**UTRN (Utrophin) in Homo sapiens [P46939] (entries 1 to 243 of 972)**

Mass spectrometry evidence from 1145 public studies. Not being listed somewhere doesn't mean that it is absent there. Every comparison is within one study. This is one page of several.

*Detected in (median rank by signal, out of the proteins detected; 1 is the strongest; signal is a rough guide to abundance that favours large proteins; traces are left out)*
iris	rank 17 of 2800 (1 study)
synovial membrane	rank 36 of 7000 (1 study)
mesangial cells	rank 41 of 6800 (1 study)
fibroblasts (Homo sapiens with Murine respirovirus)	rank 52 of 7300 (1 study)
osteoblasts	rank 58 of 7100 (1 study)
retinal pigment epithelium	rank 65 of 7100 (1 study)
ovarian clear cell carcinoma cells	rank 62 of 6100 (1 study)
LM2 cells	rank 74 of 7400 (1 study)
fibroblasts (Homo sapiens with Human betaherpesvirus 5)	rank 72 of 6900 (1 study)
iPSC-derived retinal pigment epithelium	rank 79 of 7600 (1 study)
1BR3-hTERT cells	rank 80 of 7400 (1 study)
HFFF-TERT fibroblasts (Homo sapiens with human cytomegalovirus)	rank 74 of 5800 (1 study)
HFFF2 cells	rank 80 of 6700 (1 study)
Hep3B2.1-7 cells	rank 81 of 6600 (1 study)
MRC-5 cells (Homo sapiens with Simian adenovirus Y25 with Severe acute respiratory syndrome coronavirus 2)	rank 83 of 5900 (1 study)
HFFF-TERT fibroblasts	rank 90 of 6900 (2 studies, 54 to 130)
HFFF-TERT fibroblasts (Homo sapiens with Vaccinia virus)	rank 93 of 6900 (2 studies, 61 to 120)
SNU-423 cells	rank 96 of 6600 (1 study)
THP-1 macrophages (Homo sapiens with Vaccinia virus)	rank 100 of 7200 (1 study)
SW1710 cells	rank 64 of 2500 (1 study)
endothelial cells	rank 84 of 4300 (1 study)
MEL202 R625G-DEG cells	rank 120 of 7900 (1 study)
midbrain organoids	rank 100 of 6300 (1 study)
cervical squamous cell carcinoma cells	rank 120 of 6300 (1 study)
giant cell tumor of bone cells	rank 130 of 7000 (1 study)
nasal mucosa	rank 100 of 4000 (1 study)
HFFF-TERT fibroblasts (Homo sapiens with Human betaherpesvirus 5)	rank 140 of 7000 (2 studies, 65 to 210)
pleura	rank 120 of 5500 (1 study)
spleen	rank 94 of 3200 (1 study)
osteosarcoma cells	rank 140 of 7100 (1 study)
renal proximal tubular epithelial cells	rank 160 of 7500 (1 study)
renal proximal tubular epithelial cells (Homo sapiens with BK polyomavirus)	rank 160 of 7500 (1 study)
proximal tubular epithelial cells	rank 150 of 6400 (1 study)
tumor	rank 150 of 6200 (1 study)
embryoid bodies	rank 180 of 7200 (1 study)
TIG-3 cells	rank 180 of 6700 (1 study)
testis	rank 170 of 5700 (1 study)
cartilage chondrocytes	rank 140 of 3100 (1 study)
HCA2 fibroblasts	rank 110 of 2000 (1 study)
NALM-6 cells	rank 230 of 8100 (1 study)
HFFF2 cells (Homo sapiens with Human betaherpesvirus 5)	rank 220 of 6800 (1 study)
bone marrow mesenchymal stem cells	rank 200 of 5500 (2 studies, 130 to 270)
kidney tubulointerstitium	rank 230 of 6800 (1 study)
A549-hACE2 cells (Homo sapiens with Severe acute respiratory syndrome coronavirus 2)	rank 230 of 6700 (1 study)
Tig120 fibroblasts	rank 160 of 3500 (1 study)
A549-hACE2 cells	rank 230 of 6700 (1 study)
valve interstitial cells	rank 260 of 7600 (1 study)
Huh7 cells (Homo sapiens with MERS coronavirus)	rank 250 of 6900 (1 study)
fibroblasts (Homo sapiens with human cytomegalovirus)	rank 250 of 6600 (1 study)
K029A cells	rank 250 of 6600 (1 study)
mammary xenograft tumor (Homo sapiens with Mus musculus)	rank 280 of 8100 (1 study)
pericytes (Homo sapiens with Human immunodeficiency virus 1 with Severe acute respiratory syndrome coronavirus 2)	rank 260 of 6500 (1 study)
lymph node	rank 150 of 2000 (1 study)
pericytes (Homo sapiens with Severe acute respiratory syndrome coronavirus 2)	rank 260 of 6500 (1 study)
MDA-MB-231-LM2 cells	rank 240 of 5600 (1 study)
Huh7 cells (Homo sapiens with SARS coronavirus)	rank 270 of 6500 (1 study)
ABC-1 cells	rank 200 of 3300 (1 study)
pancreatic neuroendocrine neoplasm	rank 290 of 7000 (1 study)
pericytes	rank 290 of 6500 (1 study)
Hs 578T cells	rank 270 of 5600 (2 studies, 210 to 340)
kidney tubular epithelial cells	rank 350 of 9200 (1 study)
A-498 cells	rank 320 of 7400 (1 study)
Ishikawa cells	rank 270 of 5400 (2 studies, 130 to 410)
type 2 skeletal muscle fibers	rank 160 of 1900 (1 study)
skeletal muscle fibers	rank 190 of 2400 (5 studies, 140 to 420)
MCF7 and T47D cells	rank 330 of 7400 (1 study)
PNT1A cells	rank 290 of 5300 (1 study)
mitral valve	rank 210 of 3000 (1 study)
esophageal epithelium	rank 200 of 2500 (1 study)
skull bone marrow	rank 270 of 4300 (1 study)
hepatic progenitor cells	rank 240 of 3400 (1 study)
cultured breast cell line	rank 350 of 6900 (1 study)
CHME3 cells	rank 260 of 3800 (1 study)
U251 cells	rank 320 of 5400 (3 studies, 280 to 1900)
dermal lymphatic endothelial cells	rank 310 of 4600 (1 study)
carotid atherosclerotic plaque	rank 260 of 3000 (2 studies, 140 to 370)
esophagus	rank 360 of 5800 (3 studies, 220 to 1100)
monocyte-derived mature dendritic cells	rank 300 of 3900 (1 study)
N/TERT-1 keratinocytes	rank 400 of 6900 (1 study)
glomerulus	rank 210 of 1900 (3 studies, 73 to 870)
BT-549 cells	rank 380 of 5900 (4 studies, 44 to 690)
BT-20 cells	rank 440 of 8100 (1 study)
HepAD38 cells	rank 320 of 4400 (1 study)
mural thrombus	rank 210 of 1700 (1 study)
A549 cells (Homo sapiens with Simian adenovirus Y25 with Severe acute respiratory syndrome coronavirus 2)	rank 400 of 6400 (1 study)
KGN cells	rank 330 of 4100 (3 studies, 310 to 1200)
glomeruli	rank 210 of 1600 (3 studies, 200 to 880)
C3A cells	rank 320 of 3400 (1 study)
uterosacral ligament	rank 160 of 870 (1 study)
luminal progenitor cells	rank 430 of 5800 (1 study)
bone marrow stromal stem cells	rank 340 of 3700 (1 study)
KBM-7 cells	rank 490 of 7500 (1 study)
RCC4 cells	rank 460 of 6300 (1 study)
pancreatic duct-like organoids	rank 430 of 5200 (2 studies, 420 to 430)
1321N1 cells	rank 620 of 11000 (1 study)
internal thoracic artery endothelial cells	rank 330 of 3000 (1 study)
astrocytes (Homo sapiens with Human immunodeficiency virus 1 with Severe acute respiratory syndrome coronavirus 2)	rank 450 of 5600 (1 study)
SNU-C5 cells (Homo sapiens with Escherichia coli)	rank 580 of 9100 (1 study)
meibomian gland carcinoma cells	rank 380 of 3800 (1 study)
HCCLM3 cells	rank 480 of 5800 (1 study)
brown adipocytes	rank 350 of 3100 (1 study)
SNU-C5 cells	rank 570 of 8000 (1 study)
SK-MEL-28 cells	rank 670 of 11000 (1 study)
Patu-T cells	rank 340 of 2800 (1 study)
D283 Med cells	rank 640 of 9600 (1 study)
iPSC-derived cardiac cells	rank 550 of 6800 (1 study)
MD55A3 cells	rank 590 of 7700 (1 study)
astrocytes (Homo sapiens with Severe acute respiratory syndrome coronavirus 2)	rank 500 of 5600 (1 study)
BJ-5ta cells	rank 560 of 6400 (1 study)
SW1990 cells	rank 590 of 7000 (1 study)
visceral adipose tissue	rank 340 of 2400 (2 studies, 300 to 390)
SaOS-2 cells	rank 530 of 5400 (2 studies, 490 to 580)
MRC-5 cells	rank 500 of 4700 (2 studies, 79 to 920)
hepatocyte-like cells	rank 420 of 3300 (1 study)
HBLAK cells	rank 370 of 2400 (1 study)
iPSC-derived cardioids	rank 510 of 4600 (1 study)
vertebra bone marrow	rank 560 of 5400 (1 study)
foreskin fibroblasts	rank 420 of 3000 (3 studies, 50 to 740)
HT-1080 cells	rank 700 of 8500 (2 studies, 660 to 740)
GAMG cells	rank 640 of 7000 (2 studies, 620 to 650)
dental pulp stem cells	rank 500 of 4400 (1 study)
HFF-1 cells (Homo sapiens with Human betaherpesvirus 5)	rank 550 of 5100 (1 study)
GSC456 glioblastoma stem cells	rank 660 of 7000 (1 study)
NCI-H1568 cells	rank 670 of 7200 (1 study)
adipocytes	rank 480 of 3700 (2 studies, 400 to 570)
bone marrow mesenchymal stromal cells	rank 550 of 4800 (2 studies, 270 to 840)
cancer cell lines	rank 660 of 6900 (2 studies, 400 to 930)
A549 cells (Homo sapiens with Human adenovirus C serotype 5)	rank 610 of 5600 (1 study)
infrarenal aorta	rank 400 of 2300 (1 study)
inner limiting membrane	rank 210 of 670 (1 study)
HEK293T cells (Homo sapiens with Human immunodeficiency virus 2)	rank 230 of 810 (1 study)
AC16 cells (Homo sapiens with Severe acute respiratory syndrome coronavirus 2)	rank 550 of 4400 (1 study)
pancreatic tumor	rank 730 of 7600 (3 studies, 200 to 1500)
prefrontal cortex	rank 770 of 8500 (1 study)
bladder cancer cell lines	rank 580 of 4900 (1 study)
Caco-2 cells (Homo sapiens with Severe acute respiratory syndrome coronavirus 2)	rank 610 of 5200 (3 studies, 480 to 930)
fibroblastic foci	rank 440 of 2700 (1 study)
right atrium	rank 620 of 5200 (2 studies, 320 to 920)
pelvis	rank 630 of 5400 (1 study)
pancreas	rank 580 of 4500 (5 studies, 520 to 2200)
pancreatic stroma	rank 390 of 2000 (1 study)
pelvis bone marrow	rank 640 of 5500 (1 study)
JJN-3 cells	rank 800 of 8400 (1 study)
coronary artery smooth muscle cells	rank 530 of 3600 (2 studies, 530 to 540)
prostate tumor xenograft	rank 340 of 1500 (1 study)
OCI-Ly1 cells	rank 800 of 7900 (1 study)
WM239A cells	rank 760 of 7200 (1 study)
RERF-LC-KJ cells	rank 520 of 3300 (1 study)
MM6 cells	rank 700 of 5900 (1 study)
liver spheroids	rank 700 of 5900 (1 study)
LNCaP cells	rank 650 of 5000 (8 studies, middle half 520 to 1100)
dermis	rank 460 of 2500 (2 studies, 220 to 700)
urothelial cells (Homo sapiens with BK polyomavirus)	rank 800 of 7500 (1 study)
craniopharyngioma	rank 560 of 3600 (1 study)
cancer-associated fibroblasts	rank 760 of 6700 (2 studies, 86 to 1400)
brain microvascular endothelial cells	rank 650 of 4900 (5 studies, 610 to 1300)
gingival crevicular fluid (Homo sapiens with microbial community)	rank 460 of 2500 (1 study)
urothelial cells	rank 810 of 7500 (1 study)
NCI-H838 cells	rank 530 of 3100 (1 study)
fibroblasts	rank 710 of 5700 (6 studies, 52 to 1600)
Huh7 cells (Homo sapiens with Severe acute respiratory syndrome coronavirus 2)	rank 720 of 5900 (2 studies, 610 to 840)
hepatic stellate cells	rank 760 of 6400 (1 study)
bronchoalveolar lavage fluid	rank 650 of 4600 (1 study)
SU.86.86 cells	rank 850 of 7900 (1 study)
thyroid gland	rank 610 of 4000 (3 studies, 280 to 1200)
VCaP cells	rank 760 of 6300 (2 studies, 240 to 1300)
BJ fibroblasts	rank 480 of 2500 (1 study)
vertebra	rank 730 of 5700 (1 study)
NCI-H929 cells	rank 890 of 8500 (1 study)
interventricular septum	rank 720 of 5400 (1 study)
honeycomb cyst airway	rank 580 of 3500 (1 study)
293T cells	rank 860 of 7600 (1 study)
subcutaneous adipose tissue	rank 560 of 3100 (4 studies, 240 to 1400)
SUM159PT cells	rank 780 of 6000 (4 studies, 180 to 1900)
PEO1 cells	rank 800 of 6300 (1 study)
liver sinusoidal endothelial cells	rank 850 of 6800 (1 study)
neutrophils	rank 550 of 2900 (5 studies, 120 to 3400)
293T cells (Homo sapiens with Severe acute respiratory syndrome coronavirus 2)	rank 900 of 7600 (1 study)
patient-derived glioblastoma cells	rank 660 of 4100 (1 study)
dermal microvascular endothelial cells	rank 850 of 6700 (2 studies, 32 to 1700)
Mono-Mac-6 cells	rank 810 of 6000 (1 study)
trigeminal ganglion	rank 500 of 2300 (1 study)
skin fibroblasts	rank 660 of 3900 (8 studies, middle half 430 to 1000)
HFF cells infected with parasites (Toxoplasma gondii with Homo sapiens)	rank 670 of 4000 (1 study)
induced hepatocytes	rank 810 of 5900 (1 study)
placenta barrier model	rank 880 of 7000 (1 study)
WI-38 cells	rank 540 of 2500 (1 study)
iPSC-derived neuronal cells	rank 930 of 7600 (1 study)
lung microvascular endothelial cells	rank 720 of 4600 (1 study)
LN-18 cells	rank 510 of 2300 (1 study)
outer annulus fibrosus	rank 420 of 1500 (1 study)
RPE1 cells	rank 740 of 4600 (3 studies, 180 to 850)
HLE-B3 cells	rank 750 of 4600 (1 study)
platelets	rank 640 of 3300 (6 studies, 340 to 2100)
iPSC-derived myoblasts	rank 840 of 5700 (1 study)
pancreatic tumor stroma	rank 490 of 1900 (1 study)
bone marrow-derived mesenchymal stromal cells	rank 290 of 650 (1 study)
monocytes	rank 660 of 3400 (2 studies, 450 to 870)
T-REx-293 cells	rank 950 of 7100 (2 studies, 720 to 1200)
MO3.13 cells	rank 510 of 2000 (3 studies, 290 to 1200)
lymph node perfusate	rank 440 of 1500 (1 study)
articular chondrocytes	rank 970 of 7200 (1 study)
Panc 10.05 cells	rank 850 of 5500 (1 study)
synovial fibroblasts	rank 730 of 4100 (2 studies, 130 to 1300)
HEK293T cells (Homo sapiens with Human immunodeficiency virus 1)	rank 340 of 890 (1 study)
left atrium	rank 840 of 5300 (1 study)
HSMM-C3 cells	rank 740 of 4100 (1 study)
CD34+ hematopoietic stem/progenitor cells	rank 970 of 7000 (1 study)
RPTEC/TERT1 cells	rank 740 of 4000 (1 study)
exocrine pancreas parenchyma	rank 580 of 2500 (1 study)
kidney tubules	rank 830 of 5000 (1 study)
LNCaP AI cells	rank 960 of 6700 (1 study)
breast	rank 770 of 4200 (4 studies, 550 to 1600)
DKFZ-BT40 cells	rank 890 of 5600 (1 study)
muscle-tendon tissue	rank 650 of 3000 (1 study)
meningioma	rank 480 of 1600 (2 studies, 220 to 740)
kidney cortex	rank 840 of 4600 (2 studies, 240 to 1400)
iPSC-derived astrocytes (Homo sapiens with JC polyomavirus)	rank 1100 of 7600 (1 study)
embryonic stem cells	rank 1100 of 7200 (5 studies, 520 to 4100)
skin	rank 760 of 3700 (7 studies, 410 to 1500)
EOL-1 cells	rank 960 of 5900 (1 study)
heart left ventricle	rank 800 of 4000 (4 studies, 320 to 1300)
U1 cells (Homo sapiens with Human immunodeficiency virus 1)	rank 1000 of 6400 (1 study)
VM-Cub-1 cells	rank 620 of 2400 (1 study)
epiretinal membrane	rank 430 of 1200 (1 study)
Caco-2 cells	rank 990 of 6000 (4 studies, 480 to 1200)
cerebral arteries	rank 260 of 430 (1 study)
lentoid bodies	rank 1200 of 8700 (1 study)
LX-2 cells	rank 1100 of 7300 (2 studies, 930 to 1300)
lung	rank 720 of 3100 (11 studies, middle half 620 to 1200)
U937 cells	rank 1000 of 5800 (5 studies, 320 to 1400)
SCaBER cells	rank 960 of 5400 (1 study)
hTERT RPE-1 cells	rank 1100 of 7100 (3 studies, 97 to 2200)
astrocytes	rank 840 of 4000 (2 studies, 550 to 1100)
PC-3 cells	rank 1000 of 5800 (10 studies, middle half 700 to 2200)
HFE145 cells	rank 650 of 2400 (1 study)
pancreatic stellate cells	rank 700 of 2800 (2 studies, 680 to 720)
DKFZ-BT66 cells	rank 1000 of 5700 (1 study)
A549 cells (Homo sapiens with Influenza B virus)	rank 990 of 5300 (1 study)
adrenal medulla	rank 670 of 2400 (1 study)
A673 cells	rank 1000 of 5900 (2 studies, 400 to 1700)
glioblastoma stem cells	rank 740 of 2900 (2 studies, 360 to 1100)
vestibular schwannoma	rank 320 of 530 (1 study)